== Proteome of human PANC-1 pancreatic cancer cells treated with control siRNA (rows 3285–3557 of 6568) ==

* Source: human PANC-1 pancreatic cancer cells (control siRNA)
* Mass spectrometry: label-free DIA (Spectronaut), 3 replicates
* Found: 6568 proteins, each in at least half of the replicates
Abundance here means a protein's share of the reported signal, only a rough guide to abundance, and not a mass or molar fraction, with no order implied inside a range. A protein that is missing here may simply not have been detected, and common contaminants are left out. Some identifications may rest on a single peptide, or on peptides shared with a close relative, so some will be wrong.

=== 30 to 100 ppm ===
AAR2 (Protein AAR2 homolog) [Q9Y312]; ABCB7 (Iron-sulfur clusters transporter ABCB7, mitochondrial) [O75027]; ABHD11 (sn-1-specific diacylglycerol lipase ABHD11) [Q8NFV4]; ABHD12 (Lysophosphatidylserine lipase ABHD12) [Q8N2K0]; ACTBL2 (Beta-actin-like protein 2) [Q562R1]; ADGRG6 (Adhesion G-protein coupled receptor G6) [Q86SQ4]; ADI1 (Acireductone dioxygenase) [Q9BV57]; ADIRF (Adipogenesis regulatory factor) [Q15847]; AHCTF1 (Protein ELYS) [Q8WYP5]; AK3 (GTP:AMP phosphotransferase AK3, mitochondrial) [Q9UIJ7]; ALKBH5 (RNA demethylase ALKBH5) [Q6P6C2]; ANAPC10 (Anaphase-promoting complex subunit 10) [Q9UM13]; ANKS1A (Ankyrin repeat and SAM domain-containing protein 1A) [Q92625]; APIP (Methylthioribulose-1-phosphate dehydratase) [Q96GX9]; APPL1 (DCC-interacting protein 13-alpha) [Q9UKG1]; ARHGAP4 (Rho GTPase-activating protein 4) [P98171]; ARHGAP5 (Rho GTPase-activating protein 5) [Q13017]; ARMC1 (Armadillo repeat-containing protein 1) [Q9NVT9]; ARMC10 (Armadillo repeat-containing protein 10) [Q8N2F6]; ATP11C (Phospholipid-transporting ATPase IG) [Q8NB49]; ATP13A3 (Polyamine-transporting ATPase 13A3) [Q9H7F0]; ATXN2 (Ataxin-2) [Q99700]; AVL9 (Late secretory pathway protein AVL9 homolog) [Q8NBF6]; B3GLCT (Beta-1,3-glucosyltransferase) [Q6Y288].
BACC1 (BPTF-associated chromatin complex component 1) [Q8IXM2]; BUB1B (Mitotic checkpoint serine/threonine-protein kinase BUB1 beta) [O60566]; BUD31 (Protein BUD31 homolog) [P41223]; C1orf50 (Uncharacterized protein C1orf50) [Q9BV19]; C3 (Complement C3) [P01024]; C8orf82 (UPF0598 protein C8orf82) [Q6P1X6]; CANT1 (Soluble calcium-activated nucleotidase 1) [Q8WVQ1]; CASP4 (Caspase-4) [P49662]; CAV2 (Caveolin-2) [P51636]; CCDC85A (Coiled-coil domain-containing protein 85A) [Q96PX6]; CD99L2 (CD99 antigen-like protein 2) [Q8TCZ2]; CDC16 (Cell division cycle protein 16 homolog) [Q13042]; CDC23 (Cell division cycle protein 23 homolog) [Q9UJX2]; CDC40 (Pre-mRNA-processing factor 17) [O60508]; CDH2 (Cadherin-2) [P19022]; CEP55 (Centrosomal protein of 55 kDa) [Q53EZ4]; CETN2 (Centrin-2) [P41208]; CHDH (Choline dehydrogenase, mitochondrial) [Q8NE62]; CHMP2B (Charged multivesicular body protein 2b) [Q9UQN3]; CHUK (Inhibitor of nuclear factor kappa-B kinase subunit alpha) [O15111]; CIT (Citron Rho-interacting kinase) [O14578]; CNOT4 (CCR4-NOT transcription complex subunit 4) [O95628]; CNTNAP1 (Contactin-associated protein 1) [P78357]; COMMD10 (COMM domain-containing protein 10) [Q9Y6G5].
COMMD6 (COMM domain-containing protein 6) [Q7Z4G1]; COPRS (Coordinator of PRMT5 and differentiation stimulator) [Q9NQ92]; CPSF3 (Cleavage and polyadenylation specificity factor subunit 3) [Q9UKF6]; CPSF4 (Cleavage and polyadenylation specificity factor subunit 4) [O95639]; CRYBG3 (Very large A-kinase anchor protein) [Q68DQ2]; CSNK1D (Casein kinase I isoform delta) [P48730]; CTDP1 (RNA polymerase II subunit A C-terminal domain phosphatase) [Q9Y5B0]; CTNNB1 (Catenin beta-1) [P35222]; CTSC (Dipeptidyl peptidase 1) [P53634]; CUTA (Protein CutA) [O60888]; CWC27 (Spliceosome-associated protein CWC27 homolog) [Q6UX04]; CYBC1 (Cytochrome b-245 chaperone 1) [Q9BQA9]; CYP20A1 (Cytochrome P450 20A1) [Q6UW02]; CYP51A1 (Lanosterol 14-alpha demethylase) [Q16850]; DDI2 (Protein DDI1 homolog 2) [Q5TDH0]; DDX20 (Probable ATP-dependent RNA helicase DDX20) [Q9UHI6]; DENND4C (DENN domain-containing protein 4C) [Q5VZ89]; DICER1 (Endoribonuclease Dicer) [Q9UPY3]; DNAJB12 (DnaJ homolog subfamily B member 12) [Q9NXW2]; DOP1B (Protein DOP1B) [Q9Y3R5]; EEFSEC (Selenocysteine-specific elongation factor) [P57772]; EMC3 (ER membrane protein complex subunit 3) [Q9P0I2]; EML2 (Echinoderm microtubule-associated protein-like 2) [O95834]; EMP3 (Epithelial membrane protein 3) [P54852].
EXOC1 (Exocyst complex component 1) [Q9NV70]; EXOC8 (Exocyst complex component 8) [Q8IYI6]; FAM98A (Protein FAM98A) [Q8NCA5]; FASTKD5 (FAST kinase domain-containing protein 5, mitochondrial) [Q7L8L6]; FBXO10 (F-box only protein 10) [Q9UK96]; FBXW11 (F-box/WD repeat-containing protein 11) [Q9UKB1]; FHL3 (Four and a half LIM domains protein 3) [Q13643]; FKBP5 (Peptidyl-prolyl cis-trans isomerase FKBP5) [Q13451]; FLNC (Filamin-C) [Q14315]; FNBP1L (Formin-binding protein 1-like) [Q5T0N5]; GALNT10 (Polypeptide N-acetylgalactosaminyltransferase 10) [Q86SR1]; GGA2 (ADP-ribosylation factor-binding protein GGA2) [Q9UJY4]; GGA3 (ADP-ribosylation factor-binding protein GGA3) [Q9NZ52]; GID8 (Glucose-induced degradation protein 8 homolog) [Q9NWU2]; GIT1 (ARF GTPase-activating protein GIT1) [Q9Y2X7]; GIT2 (ARF GTPase-activating protein GIT2) [Q14161]; GLRX5 (Glutaredoxin-related protein 5, mitochondrial) [Q86SX6]; GOLIM4 (Golgi integral membrane protein 4) [O00461]; GPAA1 (GPI-anchor transamidase component GPAA1) [O43292]; GPRC5C (G-protein coupled receptor family C group 5 member C) [Q9NQ84]; GTPBP1 (GTP-binding protein 1) [O00178]; GULP1 (PTB domain-containing engulfment adapter protein 1) [Q9UBP9]; HELLS (Lymphoid-specific helicase) [Q9NRZ9]; HIGD2A (HIG1 domain family member 2A, mitochondrial) [Q9BW72].
HSPG2 (Basement membrane-specific heparan sulfate proteoglycan core protein) [P98160]; IFIT5 (Interferon-induced protein with tetratricopeptide repeats 5) [Q13325]; IFT25 (Intraflagellar transport protein 25 homolog) [Q9Y547]; IMPACT (Protein IMPACT) [Q9P2X3]; ITFG1 (T-cell immunomodulatory protein) [Q8TB96]; ITPRID2 (Protein ITPRID2) [P28290]; JAGN1 (Protein jagunal homolog 1) [Q8N5M9]; JTB (Protein JTB) [O76095]; JUN (Transcription factor Jun) [P05412]; KEAP1 (Kelch-like ECH-associated protein 1) [Q14145]; KIF3A (Kinesin-like protein KIF3A) [Q9Y496]; KLC4 (Kinesin light chain 4) [Q9NSK0]; L2HGDH (L-2-hydroxyglutarate dehydrogenase, mitochondrial) [Q9H9P8]; LACTB (Serine beta-lactamase-like protein LACTB, mitochondrial) [P83111]; LEMD3 (Inner nuclear membrane protein Man1) [Q9Y2U8]; LLPH (Protein LLP homolog) [Q9BRT6]; LMBRD1 (Lysosomal cobalamin transport escort protein LMBD1) [Q9NUN5]; LPCAT1 (Lysophosphatidylcholine acyltransferase 1) [Q8NF37]; LTN1 (E3 ubiquitin-protein ligase listerin) [O94822]; LYN (Tyrosine-protein kinase Lyn) [P07948]; MCRIP1 (Mapk-regulated corepressor-interacting protein 1) [C9JLW8]; MGST2 (Microsomal glutathione S-transferase 2) [Q99735]; MIX23 (Protein MIX23) [Q4VC31]; MOV10 (Helicase MOV-10) [Q9HCE1].
MPHOSPH6 (M-phase phosphoprotein 6) [Q99547]; MPI (Mannose-6-phosphate isomerase) [P34949]; MPST (3-mercaptopyruvate sulfurtransferase) [P25325]; MRPL2 (Large ribosomal subunit protein uL2m) [Q5T653]; MRPL3 (Large ribosomal subunit protein uL3m) [P09001]; MRPL44 (Large ribosomal subunit protein mL44) [Q9H9J2]; MRPS21 (Small ribosomal subunit protein bS21m) [P82921]; MTRR (Methionine synthase reductase) [Q9UBK8]; MVB12A (Multivesicular body subunit 12A) [Q96EY5]; MVK (Mevalonate kinase) [Q03426]; MYD88 (Myeloid differentiation primary response protein MyD88) [Q99836]; MYO18A (Unconventional myosin-XVIIIa) [Q92614]; NAA40 (N-alpha-acetyltransferase 40) [Q86UY6]; NABP2 (SOSS complex subunit B1) [Q9BQ15]; NDE1 (Nuclear distribution protein nudE homolog 1) [Q9NXR1]; NDUFA2 (NADH dehydrogenase [ubiquinone] 1 alpha subcomplex subunit 2) [O43678]; NDUFS6 (NADH dehydrogenase [ubiquinone] iron-sulfur protein 6, mitochondrial) [O75380]; NECTIN2 (Nectin-2) [Q92692]; NEDD4 (E3 ubiquitin-protein ligase NEDD4) [P46934]; NFKBIE (NF-kappa-B inhibitor epsilon) [O00221]; NOC4L (Nucleolar complex protein 4 homolog) [Q9BVI4]; NOP53 (Ribosome biogenesis protein NOP53) [Q9NZM5]; NUP188 (Nucleoporin NUP188) [Q5SRE5]; OPA3 (Optic atrophy 3 protein) [Q9H6K4].
ORC2 (Origin recognition complex subunit 2) [Q13416]; PALM2AKAP2 (PALM2-AKAP2 fusion protein) [Q9Y2D5]; PANX1 (Pannexin-1) [Q96RD7]; PAPOLA (Poly(A) polymerase alpha) [P51003]; PDRG1 (p53 and DNA damage-regulated protein 1) [Q9NUG6]; PFKFB2 (6-phosphofructo-2-kinase/fructose-2,6-bisphosphatase 2) [O60825]; PHKA1 (Phosphorylase b kinase regulatory subunit alpha, skeletal muscle isoform) [P46020]; PHLDA1 (Pleckstrin homology-like domain family A member 1) [Q8WV24]; PICALM (Phosphatidylinositol-binding clathrin assembly protein) [Q13492]; PIK3R4 (Phosphoinositide 3-kinase regulatory subunit 4) [Q99570]; PLCG1 (1-phosphatidylinositol 4,5-bisphosphate phosphodiesterase gamma-1) [P19174]; PLPBP (Pyridoxal phosphate homeostasis protein) [O94903]; PMVK (Phosphomevalonate kinase) [Q15126]; POLR1D (DNA-directed RNA polymerases I and III subunit RPAC2) [P0DPB6]; POLR2K (DNA-directed RNA polymerases I, II, and III subunit RPABC4) [P53803]; PPHLN1 (Periphilin-1) [Q8NEY8]; PPP1R13L (RelA-associated inhibitor) [Q8WUF5]; PPP1R18 (Phostensin) [Q6NYC8]; PPP2R2A (Serine/threonine-protein phosphatase 2A 55 kDa regulatory subunit B alpha isoform) [P63151]; PPP2R5E (Serine/threonine-protein phosphatase 2A 56 kDa regulatory subunit epsilon isoform) [Q16537]; PPP4R1 (Serine/threonine-protein phosphatase 4 regulatory subunit 1) [Q8TF05]; PPP4R2 (Serine/threonine-protein phosphatase 4 regulatory subunit 2) [Q9NY27]; PPP4R3A (Serine/threonine-protein phosphatase 4 regulatory subunit 3A) [Q6IN85]; PRCC (Proline-rich protein PRCC) [Q92733].
PRCP (Lysosomal Pro-X carboxypeptidase) [P42785]; PTCD3 (Small ribosomal subunit protein mS39) [Q96EY7]; QRSL1 (Glutamyl-tRNA(Gln) amidotransferase subunit A, mitochondrial) [Q9H0R6]; RAB12 (Ras-related protein Rab-12) [Q6IQ22]; RAB27B (Ras-related protein Rab-27B) [O00194]; RAB3D (Ras-related protein Rab-3D) [O95716]; RABGAP1 (Rab GTPase-activating protein 1) [Q9Y3P9]; RAMAC (RNA guanine-N7 methyltransferase activating subunit) [Q9BTL3]; RAPH1 (Ras-associated and pleckstrin homology domains-containing protein 1) [Q70E73]; RARS2 (Probable arginine--tRNA ligase, mitochondrial) [Q5T160]; RASA1 (Ras GTPase-activating protein 1) [P20936]; RBM12B (RNA-binding protein 12B) [Q8IXT5]; RBM34 (RNA-binding protein 34) [P42696]; RELCH (RAB11-binding protein RELCH) [Q9P260]; RIF1 (Telomere-associated protein RIF1) [Q5UIP0]; RIOK1 (Serine/threonine-protein kinase RIO1) [Q9BRS2]; RNASEH2A (Ribonuclease H2 subunit A) [O75792]; RNASEH2C (Ribonuclease H2 subunit C) [Q8TDP1]; RNF113A (E3 ubiquitin-protein ligase RNF113A) [O15541]; RNF7 (RING-box protein 2) [Q9UBF6]; RPS27L (Ribosomal protein eS27-like) [Q71UM5]; RRN3 (RNA polymerase I-specific transcription initiation factor RRN3) [Q9NYV6]; RSF1 (Remodeling and spacing factor 1) [Q96T23]; SC5D (Lathosterol oxidase) [O75845].
SCOC (Short coiled-coil protein) [Q9UIL1]; SCRIB (Protein scribble homolog) [Q14160]; SEPTIN6 (Septin-6) [Q14141]; SERPINB9 (Serpin B9) [P50453]; SH3D21 (SH3 domain-containing protein 21) [A4FU49]; SH3GLB2 (Endophilin-B2) [Q9NR46]; SH3PXD2B (SH3 and PX domain-containing protein 2B) [A1X283]; SHMT1 (Serine hydroxymethyltransferase, cytosolic) [P34896]; SLBP (Histone RNA hairpin-binding protein) [Q14493]; SLC26A2 (Sulfate transporter) [P50443]; SLC27A4 (Long-chain fatty acid transport protein 4) [Q6P1M0]; SLC67A1 (Solute carrier family 67 member A1) [Q96BI1]; SMARCD2 (SWI/SNF-related matrix-associated actin-dependent regulator of chromatin subfamily D member 2) [Q92925]; SMG1 (Serine/threonine-protein kinase SMG1) [Q96Q15]; SNAPIN (SNARE-associated protein Snapin) [O95295]; SORL1 (Sortilin-related receptor) [Q92673]; SPART (Spartin) [Q8N0X7]; SRPK2 (SRSF protein kinase 2) [P78362]; ST3GAL1 (CMP-N-acetylneuraminate-beta-galactosamide-alpha-2,3-sialyltransferase 1) [Q11201]; STK3 (Serine/threonine-protein kinase 3) [Q13188]; STK4 (Serine/threonine-protein kinase 4) [Q13043]; STRN3 (Striatin-3) [Q13033]; STX4 (Syntaxin-4) [Q12846]; STX8 (Syntaxin-8) [Q9UNK0].
STXBP2 (Syntaxin-binding protein 2) [Q15833]; SUPV3L1 (ATP-dependent RNA helicase SUPV3L1, mitochondrial) [Q8IYB8]; SYNE2 (Nesprin-2) [Q8WXH0]; SYNPO (Synaptopodin) [Q8N3V7]; TARBP1 (tRNA (guanosine(18)-2'-O)-methyltransferase TARBP1) [Q13395]; TAX1BP1 (Tax1-binding protein 1) [Q86VP1]; TBK1 (Serine/threonine-protein kinase TBK1) [Q9UHD2]; TCEAL3 (Transcription elongation factor A protein-like 3) [Q969E4]; TCIRG1 (V-type proton ATPase 116 kDa subunit a 3) [Q13488]; TGFBI (Transforming growth factor-beta-induced protein ig-h3) [Q15582]; TMEM106B (Transmembrane protein 106B) [Q9NUM4]; TMEM192 (Transmembrane protein 192) [Q8IY95]; TMEM245 (Transmembrane protein 245) [Q9H330]; TMEM263 (Transmembrane protein 263) [Q8WUH6]; TMUB1 (Transmembrane and ubiquitin-like domain-containing protein 1) [Q9BVT8]; TNFAIP2 (Tumor necrosis factor alpha-induced protein 2) [Q03169]; TNS4 (Tensin-4) [Q8IZW8]; TOM1L2 (TOM1-like protein 2) [Q6ZVM7]; TPP1 (Tripeptidyl-peptidase 1) [O14773]; TRAPPC2L (Trafficking protein particle complex subunit 2-like protein) [Q9UL33]; TRAPPC4 (Trafficking protein particle complex subunit 4) [Q9Y296]; TRIM3 (Tripartite motif-containing protein 3) [O75382]; TRMT1L (tRNA (guanine(27)-N(2))-dimethyltransferase) [Q7Z2T5]; TTC27 (Tetratricopeptide repeat protein 27) [Q6P3X3].
UBE2T (Ubiquitin-conjugating enzyme E2 T) [Q9NPD8]; UBE3A (Ubiquitin-protein ligase E3A) [Q05086]; UBXN7 (UBX domain-containing protein 7) [O94888]; URI1 (Unconventional prefoldin RPB5 interactor 1) [O94763]; USP13 (Ubiquitin carboxyl-terminal hydrolase 13) [Q92995]; VMA12 (Vacuolar ATPase assembly protein VMA12) [Q8N511]; VPS11 (Vacuolar protein sorting-associated protein 11 homolog) [Q9H270]; VPS51 (Vacuolar protein sorting-associated protein 51 homolog) [Q9UID3]; VTI1B (Vesicle transport through interaction with t-SNAREs homolog 1B) [Q9UEU0]; WAPL (Wings apart-like protein homolog) [Q7Z5K2]; WDR33 (pre-mRNA 3' end processing protein WDR33) [Q9C0J8]; WDR45B (WD repeat domain phosphoinositide-interacting protein 3) [Q5MNZ6]; WDR46 (WD repeat-containing protein 46) [O15213]; WDR55 (WD repeat-containing protein 55) [Q9H6Y2]; WDR74 (WD repeat-containing protein 74) [Q6RFH5]; WDR87 (WD repeat-containing protein 87) [Q6ZQQ6]; WLS (Protein wntless homolog) [Q5T9L3]; XRCC4 (DNA repair protein XRCC4) [Q13426]; YIF1B (Protein YIF1B) [Q5BJH7]; YLPM1 (YLP motif-containing protein 1) [P49750]; ZNF185 (Zinc finger protein 185) [O15231]; ZNF428 (Zinc finger protein 428) [Q96B54]; ZNF638 (Zinc finger protein 638) [Q14966].

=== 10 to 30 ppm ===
CAB39L (Calcium-binding protein 39-like) [Q9H9S4]; DIAPH3 (Protein diaphanous homolog 3) [Q9NSV4]; FBXO30 (F-box only protein 30) [Q8TB52]; FBXO6 (F-box only protein 6) [Q9NRD1]; HSP90AA4P (Putative heat shock protein HSP 90-alpha A4) [Q58FG1]; KLHL4 (Kelch-like protein 4) [Q9C0H6]; LLGL1 (Lethal(2) giant larvae protein homolog 1) [Q15334]; SMC5 (Structural maintenance of chromosomes protein 5) [Q8IY18]; SPRED2 (Sprouty-related, EVH1 domain-containing protein 2) [Q7Z698]; TRMT5 (tRNA (guanine(37)-N(1))-methyltransferase) [Q32P41].